== Parp – Poly [ADP-ribose] polymerase, Drosophila melanogaster [P35875] ==

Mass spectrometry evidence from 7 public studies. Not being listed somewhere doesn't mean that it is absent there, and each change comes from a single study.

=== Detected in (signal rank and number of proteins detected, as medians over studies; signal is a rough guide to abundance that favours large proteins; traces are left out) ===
  S2R+ cells	rank 2400 of 4200 (1 study)

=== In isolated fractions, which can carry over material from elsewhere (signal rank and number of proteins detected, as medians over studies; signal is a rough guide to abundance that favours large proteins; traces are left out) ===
  embryo, nucleus	rank 460 of 3600 (1 study)
  Kc167 cells, nucleus	rank 1000 of 3600 (1 study)

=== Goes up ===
  RpS3 heterozygous mutant vs wild type [wing imaginal discs of third-instar larvae of Drosophila melanogaster]: 2-fold (n=3)

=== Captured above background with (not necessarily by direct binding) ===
  ORC2-GFP pull-down vs Oregon R control pull-down [anti-GFP pull-downs from embryos of Drosophila melanogaster]: quantified only in ORC2-GFP (n=3)
  Hrp48-GFP pull-down vs GFP alone [anti-GFP pull-downs from ovaries of transgenic Drosophila melanogaster flies]: 59-fold (n=3)
  Vasa-GFP pull-down vs GFP alone [anti-GFP pull-downs from ovaries of transgenic Drosophila melanogaster flies]: 74-fold (n=3)
  H2A.Z-FlagHA pull-down vs control pull-down [anti-FLAG pull-downs from Drosophila melanogaster ovaries]: 13-fold (n=3)